== Bos taurus SLC25A5 – ADP/ATP translocase 2 [Q8SQH5] ==

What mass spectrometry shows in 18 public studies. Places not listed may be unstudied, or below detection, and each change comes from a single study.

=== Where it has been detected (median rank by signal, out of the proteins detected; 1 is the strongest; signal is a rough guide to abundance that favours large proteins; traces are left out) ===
- myoblasts	no. 20 of 4800 (1 study)
- anterior pituitary	no. 99 of 3800 (1 study)
- endometrial epithelial cells	no. 89 of 1700 (1 study)
- arcuate nucleus	no. 170 of 4300 (1 study)
- kidney	no. 360 of 5200 (1 study)
- oocytes	no. 140 of 700 (2 studies, 120 to 170)
- testis	no. 450 of 4400 (1 study)
- blastocyst	no. 510 of 2200 (2 studies, 280 to 740)
- milk somatic cells	no. 460 of 1500 (1 study)
- embryo	no. 500 of 1700 (1 study)
- 8-12 cell embryo	no. 540 of 1600 (1 study)
- 4-6 cell embryo	no. 650 of 1600 (1 study)
- cerebral cortex	no. 580 of 1200 (1 study)
- sperm	no. 1100 of 2500 (1 study)
- granulosa cells	no. 1500 of 4100 (1 study)
- rumen epithelium	no. 1600 of 3000 (1 study)

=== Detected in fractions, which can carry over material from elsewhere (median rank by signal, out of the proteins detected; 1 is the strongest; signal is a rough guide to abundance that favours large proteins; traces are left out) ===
- retinal rod outer segment discs, membranes	no. 36 of 380 (1 study)
- rod outer segments, membranes	no. 740 of 2900 (1 study)